**PA0122 (Hemolysin), Pseudomonas aeruginosa**

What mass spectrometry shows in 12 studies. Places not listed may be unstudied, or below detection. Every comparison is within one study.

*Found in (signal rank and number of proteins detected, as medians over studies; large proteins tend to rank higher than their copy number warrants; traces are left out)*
• cultured cells: no. 450 of 2800 (7 studies, 36 to 1000)
• cultured cells (Pseudomonas aeruginosa with Pseudomonas phage phiKZ): no. 700 of 3000 (2 studies, 320 to 1100)
• cultured cells (Pseudomonas aeruginosa with Pseudomonas phage WCHPA-P1): no. 2300 of 3400 (1 study)

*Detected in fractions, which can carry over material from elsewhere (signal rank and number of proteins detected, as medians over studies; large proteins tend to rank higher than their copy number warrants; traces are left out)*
• cultured cells, culture medium: no. 95 of 440 (1 study)
• cultured cells, soluble fraction: no. 340 of 2200 (1 study)

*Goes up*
• Pseudomonas aeruginosa clinical isolate LESB58 grown in cation-adjusted Mueller-Hinton broth; hydrogen peroxide (2 h) vs untreated 2 h control: 2.8x (n=4)
• Pseudomonas aeruginosa PAO1 cells; 10 µM D3 vs DMSO: 3.7x (n=4)

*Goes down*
• Pseudomonas aeruginosa clinical isolate LESB58 grown in cation-adjusted Mueller-Hinton broth; carbenicillin (4 h) vs untreated 4 h control: 1.6x (n=4)
• Pseudomonas aeruginosa cultured in LB medium to early stationary phase; oxaborole-resistant mutant 5 vs wild type: 2.6x (n=4)
• Pseudomonas aeruginosa cultured in LB medium to early stationary phase; oxaborole-resistant mutant 7 vs wild type: 2.7x (n=4)
• Pseudomonas aeruginosa cultured in LB medium to early stationary phase; oxaborole-resistant mutant 10 vs wild type: 5.6x (n=4)
• Pseudomonas aeruginosa cultured in LB medium to early stationary phase; oxaborole-resistant mutant 11 vs wild type: 12x (n=4)